== Metabolites in Enterococcus faecalis culture supernatant from modified brain heart infusion broth ==

Enterococcus faecalis, a lactic acid bacterium isolated from the mouse intestine, was grown anaerobically in modified brain heart infusion broth to early stationary phase, with identity checked by 16S sequencing. The cell-free supernatant was extracted with methanol and measured by targeted HILIC LC-MS in negative ion mode. E. faecalis is well known for degrading arginine through the arginine deiminase pathway to citrulline, ornithine, ammonia and ATP.

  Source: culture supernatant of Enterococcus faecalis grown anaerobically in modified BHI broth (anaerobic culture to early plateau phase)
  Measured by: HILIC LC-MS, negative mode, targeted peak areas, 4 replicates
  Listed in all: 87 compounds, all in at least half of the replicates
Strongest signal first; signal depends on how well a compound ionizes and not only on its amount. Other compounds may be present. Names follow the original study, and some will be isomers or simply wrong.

name	seen in
Pyroglutamic acid	4/4
Succinic acid	4/4
Glutamic acid	4/4
Hypoxanthine	4/4
Threonine	4/4
Lysine	4/4
Adenine	4/4
Uracil	4/4
Leucine	4/4
Methionine	4/4
Xanthine	4/4
Histidine	4/4
Guanine	4/4
Aspartic acid	4/4
Phenylalanine	4/4
Tyrosine	4/4
Asparagine	4/4
4-Hydroxybenzaldehyde	4/4
Tryptophan	4/4
Ornithine	4/4
N-Acetylleucine	4/4
Valine	4/4
Glycerol 3-phosphate	4/4
Carnosine	4/4
Glutamine	4/4
Taurine	4/4
N-Acetylalanine	4/4
3-Hydroxybutyric acid	4/4
N-Acetylglutamic acid	4/4
Hippuric acid	4/4
Uric acid	4/4
Creatinine	4/4
N-Acetylmethionine	4/4
Citrulline	4/4
Alanine	4/4
Nicotinic acid	4/4
N-Acetylcysteine	4/4
N-Acetylaspartic acid	4/4
Creatine	4/4
cAMP	4/4
cGMP	4/4
2',3'-Cyclic CMP	4/4
CMP	4/4
UMP	4/4
Riboflavin	4/4
N-Acetylasparagine	4/4
Azelaic acid	4/4
Pyrrole-2-carboxylic acid	4/4
Proline	4/4
Allantoin	4/4
4-Hydroxybenzoic acid	4/4
Pantothenic acid	4/4
Glutathione	4/4
Cytidine	4/4
3-Hydroxybenzoic acid	4/4
AMP	4/4
Galactose 1-phosphate	4/4
Glucose 6-phosphate	3/4
Shikimic acid	4/4
Cysteic acid	4/4
Indoxyl sulfate	4/4
6-Hydroxynicotinic acid	4/4
Biotin	4/4
trans-4-Hydroxyproline	4/4
10-Hydroxydecanoic acid	4/4
4-Guanidinobutanoic acid	4/4
Maleamic acid	4/4
12-Hydroxylauric acid	4/4
Cysteine	4/4
5-Hydroxylysine	4/4
Glucosamine 6-phosphate	4/4
Phosphoethanolamine	4/4
Pterin	4/4
dTMP	4/4
Ferulic acid	4/4
Phosphoserine	4/4
Hypotaurine	4/4
Aminoisobutyric acid	4/4
dCMP	4/4
IMP	4/4
Guanidoacetic acid	4/4
Indolepyruvic acid	3/4
Glucosaminic acid	3/4
NAD+	4/4
S-Carboxymethyl-cysteine	3/4
Deoxycytidine	2/4
Cinnamaldehyde	2/4

Neither arginine nor serine appears in the list, whereas ornithine and citrulline do, in keeping with active arginine deiminase catabolism. Pyroglutamic acid heads the list but can form from glutamine or glutamate during handling and ionization.